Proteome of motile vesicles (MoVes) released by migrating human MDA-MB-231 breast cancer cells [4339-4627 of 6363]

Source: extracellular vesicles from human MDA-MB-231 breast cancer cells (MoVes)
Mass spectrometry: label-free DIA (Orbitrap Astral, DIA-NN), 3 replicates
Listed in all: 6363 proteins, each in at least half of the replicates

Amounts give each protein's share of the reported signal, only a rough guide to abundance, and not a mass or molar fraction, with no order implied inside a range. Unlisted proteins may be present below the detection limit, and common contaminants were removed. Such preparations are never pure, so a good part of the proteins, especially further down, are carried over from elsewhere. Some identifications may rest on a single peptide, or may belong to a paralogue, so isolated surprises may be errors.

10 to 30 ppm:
ABRACL [Q9P1F3]
AKR1B10 [O60218]; annotated in: lysosome and secreted
ANKRD28 [O15084]; annotated in: nucleus and nucleoplasm
ARHGAP10 [A1A4S6]; annotated in: cytoplasm and perinuclear region
ATP6V1F [Q16864]; annotated in: cytoplasmic vesicle and secretory vesicle
AURKA [O14965]; annotated in: cytoplasm and cytoskeleton
BTD [P43251]; annotated in: secreted and extracellular space
CBX3 [Q13185]; annotated in: nucleus
CC2D1A [Q6P1N0]; annotated in: cytoplasm and nucleus
CCM2 [Q9BSQ5]; annotated in: cytoplasm
CHEK1 [O14757]; annotated in: nucleus and chromosome
CHSY1 [Q86X52]; annotated in: Golgi and secreted
COG2 [Q14746]; annotated in: Golgi
CTU2 [Q2VPK5]; annotated in: cytoplasm
EXOC8 [Q8IYI6]; annotated in: cytoplasm and perinuclear region
FBXO21 [O94952]
GALNT11 [Q8NCW6]; annotated in: Golgi
HCFC1 [P51610]; annotated in: cytoplasm and nucleus
ITPRIP [Q8IWB1]; annotated in: cell membrane and nucleus
ITPRIPL2 [Q3MIP1]; annotated in: membrane
KHDRBS1 [Q07666]; annotated in: nucleus and cytoplasm
KIF20B [Q96Q89]; annotated in: nucleus and cytoplasm
LEPROT [O15243]; annotated in: Golgi and endosome membrane
MKI67 [P46013]; annotated in: chromosome and nucleus
MOCS1 [Q9NZB8]
MOV10 [Q9HCE1]; annotated in: cytoplasm and p-body
MTMR12 [Q9C0I1]; annotated in: cytoplasm and sarcoplasmic reticulum
NAA10 [P41227]; annotated in: cytoplasm and nucleus
NCAPH [Q15003]; annotated in: nucleus and cytoplasm
NMD3 [Q96D46]; annotated in: cytoplasm and nucleus
NUDT6 [P53370]; annotated in: cytoplasm and nucleus
OPHN1 [O60890]; annotated in: postsynapse and presynapse
PELP1 [Q8IZL8]; annotated in: nucleus and nucleolus
PIK3CB [P42338]; annotated in: cytoplasm and nucleus
POLD1 [P28340]; annotated in: nucleus
PON3 [Q15166]; annotated in: secreted and extracellular space
PPP2R5A [Q15172]; annotated in: cytoplasm and nucleus
PRPSAP1 [Q14558]
PSMG3 [Q9BT73]
PTPN9 [P43378]; annotated in: cytoplasm
RALY [Q9UKM9]; annotated in: nucleus
RIT1 [Q92963]; annotated in: cell membrane
SACS [Q9NZJ4]; annotated in: cytoplasm
SMARCA5 [O60264]; annotated in: nucleus and chromosome
SMN1 [Q16637]; annotated in: nucleus and gem
SNX27 [Q96L92]; annotated in: early endosome membrane and cytoplasm
SPC25 [Q9HBM1]; annotated in: nucleus and chromosome
STEEP1 [Q9H5V9]; annotated in: cytoplasm and endoplasmic reticulum
SULT1C4 [O75897]; annotated in: cytoplasm and cytosol
TACC3 [Q9Y6A5]; annotated in: cytoplasm and cytoskeleton
TBC1D23 [Q9NUY8]; annotated in: Golgi and cytoplasmic vesicle
TMCC3 [Q9ULS5]; annotated in: endoplasmic reticulum
TRAF7 [Q6Q0C0]; annotated in: cytoplasmic vesicle and cytoplasm
TSC1 [Q92574]; annotated in: lysosome and cytoplasm
USP19 [O94966]; annotated in: endoplasmic reticulum
VPS11 [Q9H270]; annotated in: endosome and late endosome membrane
ZZEF1 [O43149]

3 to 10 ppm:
ABHD17C [Q6PCB6]; annotated in: recycling endosome membrane and cell projection
ABI2 [Q9NYB9]; annotated in: cytoplasm and nucleus
ACBD3 [Q9H3P7]; annotated in: Golgi and mitochondrion
ACVR2A [P27037]; annotated in: cell membrane
AKAP11 [Q9UKA4]; annotated in: cytoplasm and cytoskeleton
AKT2 [P31751]; annotated in: cytoplasm and nucleus
ALKBH1 [Q13686]; annotated in: nucleus and mitochondrion
ARFRP1 [Q13795]; annotated in: Golgi
ARG2 [P78540]; annotated in: mitochondrion
ARHGEF11 [O15085]; annotated in: cytoplasm and membrane
ARIH2 [O95376]; annotated in: nucleus and cytoplasm
ARL15 [Q9NXU5]
ARL4C [P56559]; annotated in: cell projection and filopodium
ARMCX3 [Q9UH62]; annotated in: mitochondrion and cytoplasm
ARMH3 [Q5T2E6]; annotated in: Golgi and cytoplasm
ASB6 [Q9NWX5]; annotated in: cytoplasm
ATG5 [Q9H1Y0]; annotated in: cytoplasm and preautophagosomal structure membrane
ATL2 [Q8NHH9]; annotated in: endoplasmic reticulum
ATOX1 [O00244]
ATP7A [Q04656]; annotated in: Golgi and cell membrane
ATP9A [O75110]; annotated in: early endosome membrane and recycling endosome membrane
BCL2L1 [Q07817]; annotated in: mitochondrion and cytoplasmic vesicle
BID [P55957]; annotated in: cytoplasm and mitochondrion
BIN3 [Q9NQY0]; annotated in: cytoplasm and cytoskeleton
BMP1 [P13497]; annotated in: Golgi and secreted
BRIX1 [Q8TDN6]; annotated in: nucleus and nucleolus
C1QTNF3 [Q9BXJ4]; annotated in: secreted
CA13 [Q8N1Q1]
CC2D1B [Q5T0F9]; annotated in: nucleus
CCDC124 [Q96CT7]; annotated in: cytoplasm and cytoskeleton
CCNB2 [O95067]
CDC5L [Q99459]; annotated in: nucleus and cytoplasm
CDC6 [Q99741]; annotated in: nucleus and cytoplasm
CDK5RAP3 [Q96JB5]; annotated in: endoplasmic reticulum and cytoplasm
CDK6 [Q00534]; annotated in: cytoplasm and nucleus
CDK7 [P50613]; annotated in: nucleus and cytoplasm
CENPF [P49454]; annotated in: cytoplasm and perinuclear region
CLDN11 [O75508]; annotated in: cell junction and tight junction
CLDN12 [P56749]; annotated in: cell junction and tight junction
CLIC6 [Q96NY7]; annotated in: cytoplasm and cell membrane
CNNM2 [Q9H8M5]; annotated in: cell membrane
CNPY4 [Q8N129]; annotated in: secreted
COG1 [Q8WTW3]; annotated in: Golgi
COG4 [Q9H9E3]; annotated in: cytoplasm and cytosol
COG7 [P83436]; annotated in: Golgi
COMMD9 [Q9P000]; annotated in: nucleus and cytoplasmic vesicle
CPSF3 [Q9UKF6]; annotated in: nucleus
CRACR2A [Q9BSW2]; annotated in: cytoplasm and cytoskeleton
CRELD2 [Q6UXH1]; annotated in: endoplasmic reticulum
CRLS1 [Q9UJA2]; annotated in: mitochondrion
CSTF1 [Q05048]; annotated in: nucleus
DCAF7 [P61962]; annotated in: cytoplasm and nucleus
DCAF8 [Q5TAQ9]; annotated in: nucleus and cytoplasm
DCTN6 [O00399]; annotated in: cytoplasm and cytoskeleton
DDX18 [Q9NVP1]; annotated in: nucleus and nucleolus
DDX27 [Q96GQ7]; annotated in: nucleus and nucleolus
DDX42 [Q86XP3]; annotated in: cytoplasm and nucleus
DFFA [O00273]; annotated in: cytoplasm
DIS3 [Q9Y2L1]; annotated in: cytoplasm and nucleus
DKC1 [O60832]; annotated in: nucleus and nucleolus
ECD [O95905]; annotated in: cytoplasm and nucleus
ELP5 [Q8TE02]; annotated in: nucleus and cytoplasm
EXD2 [Q9NVH0]; annotated in: mitochondrion and nucleus
EXOSC4 [Q9NPD3]; annotated in: cytoplasm and nucleus
EXOSC5 [Q9NQT4]; annotated in: nucleus and nucleolus
EXOSC6 [Q5RKV6]; annotated in: cytoplasm and nucleus
FAM107B [Q9H098]
FBL [P22087]; annotated in: nucleus and nucleolus
FHIT [P49789]; annotated in: cytoplasm and mitochondrion
FNTB [P49356]
FRAS1 [Q86XX4]; annotated in: cell membrane
FRMD4A [Q9P2Q2]; annotated in: cytoplasm and cytoskeleton
FTSJ1 [Q9UET6]; annotated in: cytoplasm and nucleus
FUBP1 [Q96AE4]; annotated in: nucleus
FUT4 [P22083]; annotated in: Golgi
GALNS [P34059]; annotated in: lysosome
GIT2 [Q14161]
GLA [P06280]; annotated in: lysosome
GLP2R [O95838]; annotated in: cell membrane
GRWD1 [Q9BQ67]; annotated in: nucleus and nucleolus
GSK3B [P49841]; annotated in: cytoplasm and nucleus
GTF2H4 [Q92759]; annotated in: nucleus
GTPBP1 [O00178]; annotated in: cytoplasm
HDDC2 [Q7Z4H3]
HEATR6 [Q6AI08]
HECTD3 [Q5T447]; annotated in: cytoplasm and perinuclear region
HIP1R [O75146]; annotated in: cytoplasm and perinuclear region
HNRNPUL2 [Q1KMD3]; annotated in: nucleus
IL27RA [Q6UWB1]; annotated in: membrane
INPP5K [Q9BT40]; annotated in: endoplasmic reticulum and cytoplasm
IPO13 [O94829]; annotated in: cytoplasm and nucleus
IRAK1 [P51617]; annotated in: cytoplasm and nucleus
KCNAB2 [Q13303]; annotated in: cytoplasm and membrane
KCNQ5 [Q9NR82]; annotated in: cell membrane
KCTD3 [Q9Y597]; annotated in: cell membrane
KCTD5 [Q9NXV2]; annotated in: cytoplasm and cytosol
KIF1B [O60333]; annotated in: cytoplasm and cytoskeleton
KIF3B [O15066]; annotated in: cytoplasm and cytoskeleton
KIFC2 [Q96AC6]; annotated in: cytoplasm and cytoskeleton
KPNA1 [P52294]; annotated in: cytoplasm and nucleus
LARP4 [Q71RC2]; annotated in: cytoplasm and stress granule
LDAH [Q9H6V9]; annotated in: lipid droplet and endoplasmic reticulum
LGALSL [Q3ZCW2]
LIMD1 [Q9UGP4]; annotated in: cytoplasm and nucleus
LRRC7 [Q96NW7]; annotated in: cytoplasm and postsynaptic density
LSG1 [Q9H089]; annotated in: cytoplasm and endoplasmic reticulum
LSM1 [O15116]; annotated in: cytoplasm and p-body
LTN1 [O94822]; annotated in: cytoplasm and cytosol
MANEA [Q5SRI9]; annotated in: Golgi
MAOB [P27338]; annotated in: mitochondrion
MAP2K1 [Q02750]; annotated in: cytoplasm and cytoskeleton
MAPK13 [O15264]
MCFD2 [Q8NI22]; annotated in: endoplasmic reticulum and Golgi
MEA1 [Q16626]
MECP2 [P51608]; annotated in: nucleus
METAP1D [Q6UB28]; annotated in: mitochondrion
METTL8 [Q9H825]; annotated in: mitochondrion
MFN1 [Q8IWA4]; annotated in: mitochondrion and cytoplasm
MMAA [Q8IVH4]; annotated in: mitochondrion and cytoplasm
MPDZ [O75970]; annotated in: cell membrane and apical cell membrane
MPP1 [Q00013]; annotated in: cell membrane and cell projection
MSLN [Q13421]; annotated in: cell membrane and Golgi
MTARC1 [Q5VT66]; annotated in: mitochondrion and membrane
MYD88 [Q99836]; annotated in: cytoplasm and nucleus
NAA16 [Q6N069]
NBEAL2 [Q6ZNJ1]; annotated in: endoplasmic reticulum
NFIC [P08651]; annotated in: nucleus
NFX1 [Q12986]; annotated in: nucleus
NMRAL1 [Q9HBL8]; annotated in: cytoplasm and perinuclear region
NMT2 [O60551]; annotated in: cytoplasm and membrane
NOC4L [Q9BVI4]; annotated in: nucleus and nucleolus
NUDT1 [P36639]; annotated in: cytoplasm and cytosol
NUDT16 [Q96DE0]; annotated in: nucleus and nucleoplasm
NUP54 [Q7Z3B4]; annotated in: nucleus and nuclear pore complex
OAS3 [Q9Y6K5]; annotated in: cytoplasm and nucleus
ORC5 [O43913]; annotated in: nucleus and chromosome
OTUD4 [Q01804]; annotated in: cytoplasm and nucleus
OTUD7B [Q6GQQ9]; annotated in: cytoplasm and nucleus
PAG1 [Q9NWQ8]; annotated in: cell membrane
PAH [P00439]
PCYT1A [P49585]; annotated in: cytoplasm and cytosol
PDCL [Q13371]; annotated in: cell projection and cilium
PDE8A [O60658]
PDXDC1 [Q6P996]
PEX10 [O60683]; annotated in: peroxisome
PFKFB2 [O60825]
PGPEP1 [Q9NXJ5]; annotated in: cytoplasm
PHLDB2 [Q86SQ0]; annotated in: cytoplasm and cell cortex
PIK3R4 [Q99570]; annotated in: late endosome and cytoplasmic vesicle
PKP4 [Q99569]; annotated in: cell junction and desmosome
PLEKHF2 [Q9H8W4]; annotated in: early endosome membrane and endoplasmic reticulum
PPIH [O43447]; annotated in: nucleus and cytoplasm
PPIP5K2 [O43314]; annotated in: cytoplasm and cytosol
PPP1R18 [Q6NYC8]; annotated in: cytoplasm and cytoskeleton
PRSS8 [Q16651]; annotated in: cell membrane and secreted
PRTFDC1 [Q9NRG1]
PYGM [P11217]
QNG1 [Q5T6V5]
RABL3 [Q5HYI8]
RABL6 [Q3YEC7]; annotated in: cytoplasm and nucleus
RBBP4 [Q09028]; annotated in: nucleus and chromosome
RBM4 [Q9BWF3]; annotated in: nucleus and nucleolus
RBM8A [Q9Y5S9]; annotated in: nucleus and cytoplasm
RELB [Q01201]; annotated in: nucleus and cytoplasm
RHOD [O00212]; annotated in: cell membrane and early endosome
RPL39 [P62891]; annotated in: cytoplasm
RPP30 [P78346]; annotated in: nucleus and nucleolus
RPP38 [P78345]; annotated in: nucleus and nucleolus
RPS6KA4 [O75676]; annotated in: nucleus
RTL8C [A6ZKI3]
RYK [P34925]; annotated in: membrane and nucleus
S100A3 [P33764]; annotated in: cytoplasm
SAR1B [Q9Y6B6]; annotated in: endoplasmic reticulum and Golgi
SELENOI [Q9C0D9]; annotated in: endoplasmic reticulum
SEMA3C [Q99985]; annotated in: secreted
SH2D4A [Q9H788]; annotated in: cytoplasm
SIGIRR [Q6IA17]; annotated in: membrane
SLC15A3 [Q8IY34]; annotated in: lysosome and endosome membrane
SLC22A5 [O76082]; annotated in: cell membrane and apical cell membrane
SLC25A42 [Q86VD7]; annotated in: mitochondrion
SLC35A5 [Q9BS91]; annotated in: Golgi
SLMAP [Q14BN4]; annotated in: cell membrane and sarcolemma
SMPD4 [Q9NXE4]; annotated in: endoplasmic reticulum and Golgi
SMYD2 [Q9NRG4]; annotated in: cytoplasm and cytosol
SNX11 [Q9Y5W9]; annotated in: cell membrane and endosome
SPPL3 [Q8TCT6]; annotated in: endoplasmic reticulum and Golgi
SRPX [P78539]; annotated in: cell surface
SRSF9 [Q13242]; annotated in: nucleus
STAMBP [O95630]; annotated in: nucleus and membrane
STAMBPL1 [Q96FJ0]
STAT5B [P51692]; annotated in: cytoplasm and nucleus
STAT6 [P42226]; annotated in: cytoplasm and nucleus
STEAP1 [Q9UHE8]; annotated in: endosome membrane and cell membrane
STEAP2 [Q8NFT2]; annotated in: endosome membrane and cell membrane
STK25 [O00506]; annotated in: cytoplasm and Golgi
STX16 [O14662]; annotated in: Golgi and cytoplasm
SYMPK [Q92797]; annotated in: cytoplasm and cytoskeleton
TACC2 [O95359]; annotated in: cytoplasm and nucleus
TEX30 [Q5JUR7]
TMEM101 [Q96IK0]; annotated in: membrane
TMEM18 [Q96B42]; annotated in: cytoplasm and nucleus
TMEM219 [Q86XT9]; annotated in: cell membrane
TMEM230 [Q96A57]; annotated in: membrane and Golgi
TMEM39B [Q9GZU3]; annotated in: endoplasmic reticulum
TMSB10 [P63313]; annotated in: cytoplasm and cytoskeleton
TOP2B [Q02880]; annotated in: nucleus and nucleolus
TOR2A [Q5JU69]; annotated in: endoplasmic reticulum
TRA2A [Q13595]; annotated in: nucleus
TRABD [Q9H4I3]
TRIM56 [Q9BRZ2]; annotated in: cytoplasm
TRPC4AP [Q8TEL6]; annotated in: cytoplasm and perinuclear region
TSC22D2 [O75157]
TSPO [P30536]; annotated in: mitochondrion
TTC4 [O95801]; annotated in: nucleus and nucleoplasm
UBE2R2 [Q712K3]
UBE3A [Q05086]; annotated in: cytoplasm and nucleus
UFC1 [Q9Y3C8]
UFL1 [O94874]; annotated in: endoplasmic reticulum and cytoplasm
UPF2 [Q9HAU5]; annotated in: cytoplasm and perinuclear region
UPP1 [Q16831]
URGCP [Q8TCY9]; annotated in: cytoplasm and nucleus
USP13 [Q92995]; annotated in: cytoplasm
USP25 [Q9UHP3]; annotated in: cytoplasm and nucleus
UTP20 [O75691]; annotated in: nucleus and nucleolus
UVRAG [Q9P2Y5]; annotated in: late endosome and lysosome
VPS35L [Q7Z3J2]; annotated in: membrane and endosome
VPS52 [Q8N1B4]; annotated in: Golgi and endosome membrane
WDR36 [Q8NI36]; annotated in: nucleus and nucleolus
WDR37 [Q9Y2I8]; annotated in: cytoplasm and nucleus
WDR43 [Q15061]; annotated in: nucleus and nucleolus
ZC3HAV1L [Q96H79]
ZNF622 [Q969S3]; annotated in: cytoplasm and nucleus